Homo sapiens Neurofilament heavy polypeptide (NEFH) [P12036]

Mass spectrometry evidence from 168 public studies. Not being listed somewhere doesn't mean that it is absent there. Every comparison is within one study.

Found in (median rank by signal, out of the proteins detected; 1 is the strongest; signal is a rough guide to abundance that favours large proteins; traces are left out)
• brainstem	rank 48 of 4000 (1 study)
• brain parenchyma	rank 19 of 570 (1 study)
• midbrain organoids	rank 64 of 6300 (1 study)
• endometrium	rank 58 of 4000 (1 study)
• medulla oblongata	rank 50 of 2900 (1 study)
• motor cortex	rank 54 of 3000 (1 study)
• sensorimotor cortex	rank 61 of 3200 (1 study)
• white matter	rank 48 of 2000 (6 studies, 31 to 170)
• Purkinje cells	rank 66 of 3400 (1 study)
• substantia nigra	rank 66 of 3200 (4 studies, 51 to 86)
• occipital cortex	rank 75 of 3800 (1 study)
• premotor cortex	rank 75 of 3700 (1 study)
• CA1 region of hippocampus	rank 110 of 5300 (1 study)
• entorhinal cortex	rank 100 of 4800 (1 study)
• parietal cortex	rank 100 of 3700 (1 study)
• Mast97 cells	rank 160 of 8700 (1 study)
• brain capillary	rank 35 of 390 (1 study)
• trigeminal ganglion	rank 88 of 2300 (1 study)
• ovary	rank 99 of 2300 (1 study)
• tonsil	rank 110 of 2200 (1 study)
• cerebellum	rank 150 of 3700 (5 studies, 91 to 810)
• perirhinal cortex	rank 170 of 4900 (1 study)
• cerebral cortex	rank 180 of 5500 (5 studies, 110 to 360)
• placenta	rank 130 of 2500 (1 study)
• temporal lobe	rank 180 of 3800 (1 study)
• cerebral arteries	rank 61 of 430 (1 study)
• hippocampus	rank 190 of 4100 (4 studies, 100 to 300)
• thyroid	rank 140 of 2200 (1 study)
• sural nerve	rank 93 of 920 (1 study)
• middle temporal gyrus	rank 190 of 3200 (1 study)
• temporal cortex	rank 230 of 4800 (2 studies, 46 to 420)
• brain	rank 240 of 4700 (5 studies, 17 to 600)
• peripheral nerve	rank 76 of 450 (1 study)
• cerebellar cortex	rank 150 of 1500 (1 study)
• decidua	rank 200 of 1900 (1 study)
• anus	rank 250 of 2600 (1 study)
• frontal cortex	rank 320 of 3500 (6 studies, 160 to 2000)
• dorsolateral prefrontal cortex	rank 300 of 2800 (1 study)
• KCNR cells	rank 640 of 8700 (1 study)
• prefrontal cortex	rank 280 of 1600 (3 studies, 73 to 690)
• MAST109 cells	rank 670 of 8700 (1 study)
• urinary bladder	rank 330 of 1600 (1 study)
• D283 Med cells	rank 820 of 9600 (1 study)
• OV231 cells	rank 800 of 7200 (1 study)
• OVCAR-3 cells	rank 810 of 7300 (1 study)
• C-33 A cells	rank 350 of 1400 (1 study)
• testis	rank 430 of 2000 (1 study)
• retina	rank 630 of 4100 (2 studies, 83 to 1200)
• MO3.13 cells	rank 410 of 1600 (3 studies, 370 to 830)
• chorionic villi	rank 410 of 1500 (1 study)
• OV81.2 cells	rank 930 of 7200 (1 study)
• olfactory bulb	rank 680 of 3000 (2 studies, 650 to 710)
• ovarian tumor	rank 1200 of 8900 (1 study)
• NB1 cells	rank 1200 of 8300 (2 studies, 550 to 1800)
• amygdala	rank 530 of 1700 (1 study)
• glioblastoma tumor	rank 740 of 3100 (1 study)
• cancer cell lines	rank 1200 of 7300 (1 study)
• neuroblastoma cells	rank 870 of 3800 (1 study)
• adrenal medulla	rank 720 of 2400 (1 study)
• PEO1 cells	rank 1200 of 6300 (1 study)
• high-grade glioma	rank 930 of 3500 (2 studies, 570 to 1300)
• adrenal gland	rank 1100 of 4900 (2 studies, 58 to 2200)
• spinal cord	rank 490 of 820 (1 study)
• SK-N-BE(2) cells (Homo sapiens with Human alphaherpesvirus 3)	rank 1300 of 5600 (1 study)
• MD55A3 cells	rank 1600 of 7700 (1 study)
• glioblastoma	rank 840 of 2000 (4 studies, 42 to 1200)
• iPSC-derived neural stem cells (Homo sapiens with Dengue virus)	rank 750 of 1500 (1 study)
• induced neurons	rank 1700 of 7800 (2 studies, 1400 to 2000)
• iPSC-derived neural stem cells	rank 760 of 1500 (1 study)
• neural retina	rank 560 of 810 (1 study)
• NP/inner annulus fibrosus	rank 620 of 990 (1 study)
• BE(2)-C cells	rank 1800 of 7400 (1 study)
• Merkel cell carcinoma xenograft tumor (Homo sapiens with Mus musculus)	rank 2200 of 11000 (1 study)
• dentate gyrus	rank 1500 of 4900 (1 study)
• OVCAR-8 cells	rank 1700 of 6300 (2 studies, 840 to 2700)
• LUHMES cells	rank 1500 of 4700 (2 studies, 1500 to 1600)
• sperm	rank 1500 of 4500 (6 studies, 250 to 1900)
• iPSC-derived neural stem cells (Homo sapiens with Zika virus)	rank 880 of 1500 (1 study)
• SK-N-BE(2) cells	rank 1900 of 6600 (2 studies, 1400 to 2400)
• mature monocyte-derived dendritic cells (Homo sapiens with human herpesvirus 2)	rank 1500 of 3800 (1 study)
• HFFF-TERT fibroblasts (Homo sapiens with Vaccinia virus)	rank 2100 of 6900 (2 studies, 1500 to 2700)
• fibroblasts (Homo sapiens with human cytomegalovirus)	rank 2100 of 6600 (1 study)
• temporal artery	rank 1800 of 4200 (1 study)
• fibroblasts (Homo sapiens with Human betaherpesvirus 5)	rank 2300 of 6900 (1 study)
• HFFF-TERT fibroblasts	rank 2400 of 6900 (2 studies, 1600 to 3200)
• fibroblasts	rank 2400 of 6800 (1 study)
• HFFF-TERT fibroblasts (Homo sapiens with Human betaherpesvirus 5)	rank 2500 of 7000 (2 studies, 1900 to 3100)
• hCMEC/D3 cells	rank 2300 of 5500 (2 studies, 2000 to 2500)
• A1847 cells	rank 2100 of 4400 (1 study)
• craniopharyngioma	rank 1900 of 3600 (1 study)
• lung	rank 3000 of 8800 (1 study)
• monocyte-derived mature dendritic cells (Homo sapiens with Human alphaherpesvirus 2)	rank 2000 of 3900 (1 study)
• mature monocyte-derived dendritic cells	rank 2000 of 3800 (1 study)
• HK-2 cells (Homo sapiens with Severe acute respiratory syndrome coronavirus 2)	rank 2200 of 4300 (1 study)
• SH-SY5Y cells	rank 2900 of 7100 (8 studies, middle half 2100 to 4400)
• monocyte-derived mature dendritic cells	rank 2200 of 3900 (1 study)
• mature monocyte-derived dendritic cells (Homo sapiens with human herpesvirus 1)	rank 2200 of 3800 (1 study)
• hippocampal graft (Homo sapiens with Mus musculus)	rank 3200 of 7600 (1 study)
• monocyte-derived mature dendritic cells (Homo sapiens with Human alphaherpesvirus 1)	rank 2300 of 3900 (1 study)
• cerebral organoids	rank 2500 of 4400 (2 studies, 1400 to 3600)
• iPSC-derived cortical neurons	rank 2600 of 4600 (1 study)
• iPSC-derived dopaminergic neurons	rank 3700 of 8800 (1 study)
• OMM2.5 cells	rank 2300 of 3400 (1 study)
• Ewing sarcoma cells	rank 3500 of 7300 (1 study)
• iPSC-derived neurons	rank 3500 of 7500 (2 studies, 2500 to 4600)
• naive pluripotent stem cells	rank 2700 of 4300 (1 study)
• iPSC-derived macrophages	rank 4100 of 9100 (1 study)
• MKL-1 cells (Homo sapiens with Merkel cell polyomavirus)	rank 2700 of 3900 (1 study)
• GSC456 glioblastoma stem cells	rank 3600 of 7000 (1 study)
• K562 cells	rank 4100 of 7600 (4 studies, 1800 to 5100)
• granulosa cells	rank 3600 of 5700 (1 study)
• HFFF-TERT fibroblasts (Homo sapiens with human cytomegalovirus)	rank 3800 of 5800 (1 study)
• A2780 cells	rank 4400 of 7600 (2 studies, 3500 to 5300)
• trophectoderm-like cells	rank 4800 of 8600 (1 study)
• renal proximal tubular epithelial cells	rank 4600 of 7500 (1 study)
• renal proximal tubular epithelial cells (Homo sapiens with BK polyomavirus)	rank 4600 of 7500 (1 study)
• MCF-7 cells	rank 4900 of 7800 (1 study)
• MEG-01 cells	rank 4900 of 7300 (2 studies, 4700 to 5000)
• urothelial cells	rank 5100 of 7500 (1 study)

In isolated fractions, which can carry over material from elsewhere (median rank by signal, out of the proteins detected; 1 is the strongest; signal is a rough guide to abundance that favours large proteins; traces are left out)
• spinal cord, insoluble fraction	rank 13 of 690 (1 study)
• cerebral cortex, insoluble fraction	rank 27 of 1200 (1 study)
• brain white matter, myelin	rank 76 of 4600 (1 study)
• K562 cells, lysosomes	rank 75 of 3700 (1 study)
• spinal cord, synaptoneurosomes	rank 100 of 5500 (1 study)
• K562 cells, lysosomal insoluble fraction	rank 90 of 3600 (1 study)
• liver, RIPA-insoluble fraction	rank 66 of 1600 (1 study)
• parietal cortex, extracellular matrix	rank 54 of 590 (1 study)
• cerebral cortex, microvessels	rank 180 of 6100 (1 study)
• MCF-12F cells, mitochondria	rank 120 of 2100 (1 study)
• hippocampus, extracellular matrix	rank 61 of 500 (1 study)
• cerebral cortex, synaptoneurosomes	rank 230 of 5400 (1 study)
• frontal cortex, sarkosyl-insoluble fraction	rank 130 of 1400 (2 studies, 110 to 150)
• MRC-5 cells, membranes	rank 100 of 870 (1 study)
• cingulate gyrus, sarkosyl-insoluble fraction	rank 120 of 1100 (1 study)
• substantia nigra pars compacta, neuromelanin granules	rank 120 of 1200 (1 study)
• subventricular zone, extracellular matrix	rank 97 of 700 (1 study)
• seminal plasma, extracellular vesicles	rank 190 of 2200 (1 study)
• frontal cortex, extracellular matrix	rank 140 of 900 (1 study)
• angular gyrus, Sarkosyl-soluble fraction	rank 300 of 4000 (1 study)
• angular gyrus, sarkosyl-insoluble fraction	rank 420 of 7500 (1 study)
• cerebral cortex, synaptosomes	rank 140 of 840 (1 study)
• hippocampus, lysis buffer extract	rank 330 of 4300 (1 study)
• brain microvessels, microvessels	rank 210 of 1600 (1 study)
• MDA-MB-231 cells, mitochondria	rank 240 of 2100 (1 study)
• cerebral cortex, sarkosyl-insoluble fraction	rank 240 of 1800 (1 study)
• hippocampus, RIPA buffer extract	rank 400 of 4200 (1 study)
• T47D cells, mitochondria	rank 290 of 2100 (1 study)
• white matter, extracellular vesicles	rank 430 of 3500 (1 study)
• substantia nigra, neuromelanin granules	rank 310 of 1800 (1 study)
• hippocampus, extracellular vesicles	rank 240 of 870 (1 study)
• brain, extracellular matrix	rank 290 of 1200 (1 study)
• frontal cortex, aggregate-depleted supernatant	rank 390 of 1500 (1 study)
• brain, sarkosyl-insoluble fraction	rank 610 of 2500 (1 study)
• retina, lysis buffer extract	rank 1100 of 4400 (1 study)

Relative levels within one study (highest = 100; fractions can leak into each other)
• thyroid cancer cells 100, biliary tract cancer cell lines 89, central nervous system cancer cell lines 84, skin cancer cell lines 67, down to urinary tract cancer cells 4

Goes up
• human HEK293 cells; AOX expression in COX6B1 knockout vs COX6B1 knockout: 1.6x (n=3)
• H9 human embryonic stem cells differentiating into induced neurons by NGN2 induction; day 6 vs day 0 of neuronal differentiation: 2.5x (n=2)
• H9 human embryonic stem cells differentiating into induced neurons by NGN2 induction; day 8 vs day 0 of neuronal differentiation: 3.9x (n=2)
• H9 human embryonic stem cells differentiating into induced neurons by NGN2 induction; day 10 vs day 0 of neuronal differentiation: 5.2x (n=2)
• H9 human embryonic stem cells differentiating into induced neurons by NGN2 induction; day 12 vs day 0 of neuronal differentiation: 6x (n=2)
• human iPSC-derived NGN2-induced glial-free excitatory neurons (igNeurons) differentiated from iPSCs; 9 days of differentiation vs undifferentiated iPSCs: quantified only in Day 9 (n=3)
• human iPSC-derived NGN2-induced glial-free excitatory neurons (igNeurons) differentiated from iPSCs; day 15 vs day 9 of differentiation: 1.8x (n=3)
• human iPSC-derived NGN2-induced glial-free excitatory neurons (igNeurons) differentiated from iPSCs; day 21 vs day 15 of differentiation: 2.3x (n=3)
• human iPSC-derived NGN2-induced glial-free excitatory neurons (igNeurons) differentiated from iPSCs; day 40 neurons vs undifferentiated iPSCs: quantified only in Day 40 (n=3)
• human KOLF2.1J iPSCs differentiated into neurons in culture; day 3 of neuronal differentiation vs undifferentiated iPSCs: quantified only in day 3 (n=5)
• human KOLF2.1J iPSCs differentiated into neurons in culture; day 7 of neuronal differentiation vs undifferentiated iPSCs: quantified only in day 7 (n=5)
• human KOLF2.1J iPSCs differentiated into neurons in culture; day 10 of neuronal differentiation vs undifferentiated iPSCs: quantified only in day 10 (n=5)
• human KOLF2.1J iPSCs differentiated into neurons in culture; day 14 of neuronal differentiation vs undifferentiated iPSCs: quantified only in day 14 (n=5); this study has 2 more such comparisons
• lysosomes isolated by Lyso-IP from human K562 CRISPRi cells (total lysosomal extract); MYLIP knockdown vs non-targeting control: 1.5x (n=3)
• human SH-SY5Y neuroblastoma cells; retinoic acid (7 days) vs vehicle: 2.5x (n=3)
• human SH-SY5Y neuroblastoma cells; FT671 vs DMSO, undifferentiated: 4.8x (n=3)
• human SK-N-BE2 neuroblastoma cells expressing Cas9; MPP8 knockout vs non-targeting control: 1.6x (n=3)

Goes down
• human A1847 ovarian cancer cells; dBET6-resistant vs parental: 4.2x (n=4)
• human A1847 ovarian cancer cells; thalidomide-degrader-resistant vs parental: 2.3x (n=4)
• human acute myeloid leukaemia cells; TGS1 knockdown vs control shRNA: 1.7x (n=3)
• brain microvessels isolated from post-mortem human cortex; development group (neonates and infants) vs children and adults: 5.3x (n=10)
• cerebrospinal fluid from human patients; subarachnoid hemorrhage vs control: 2.7x (n=4)
• H9 human embryonic stem cells differentiating into induced neurons by NGN2 induction; day 1 vs day 0 of neuronal differentiation: 1.5x (n=2)
• H9 human embryonic stem cells differentiating into induced neurons by NGN2 induction; day 2 vs day 0 of neuronal differentiation: 1.4x (n=2)
• human WaGa Merkel cell carcinoma cells; TA shRNA knockdown vs wild type (10 days): 1.6x (n=3)

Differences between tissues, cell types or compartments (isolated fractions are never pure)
• Homo sapiens; artery vs adjacent parenchyma, non-demented control: 3.5x lower (n=4)
• cortical brain tissue of healthy adult humans; isolated cerebral vessels vs bulk cortical tissue: 9x lower (n=4)
• laser-microdissected formalin-fixed post-mortem human brain tissue; white matter vs cortex in control brain: 5.5x higher (n=3)

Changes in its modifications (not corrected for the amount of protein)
• S532 phosphorylation (P12036): human 59M ovarian cancer cells; CT45 siRNA vs control siRNA, untreated: 4.3x lower (n=4)
• S532 phosphorylation (P12036): human 59M ovarian cancer cells; CT45 siRNA vs control siRNA, carboplatin: 2x lower (n=4)
• S546 phosphorylation (P12036): human 59M ovarian cancer cells; CT45 siRNA vs control siRNA, carboplatin: 2x lower (n=4)
• S648 phosphorylation (P12036): human pluripotent stem cells differentiating into cerebral organoids; 8 days vs 0 min of differentiation: 1.5x higher (n=4)